Nuclear respiratory factor 1 (NRF1), Gallus gallus [A0A8V0XUY2]

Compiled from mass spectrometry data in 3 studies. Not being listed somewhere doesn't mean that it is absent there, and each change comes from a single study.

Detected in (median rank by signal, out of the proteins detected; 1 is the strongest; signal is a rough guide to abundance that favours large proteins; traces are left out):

- DT40 cells — rank 2100 of 4100 (1 study)
- brain — rank 3400 of 6300 (1 study)

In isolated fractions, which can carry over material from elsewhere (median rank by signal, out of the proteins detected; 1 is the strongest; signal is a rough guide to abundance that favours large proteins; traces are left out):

- DT40 cells, chromatin — rank 850 of 4200 (1 study)

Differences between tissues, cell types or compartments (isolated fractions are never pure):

- migrasomes (collagen) vs cell body [Gallus gallus embryo cells]: 1.7× lower (n=3)
- migrasomes (trypsin) vs cell body [Gallus gallus embryo cells]: 1.9× lower (n=2)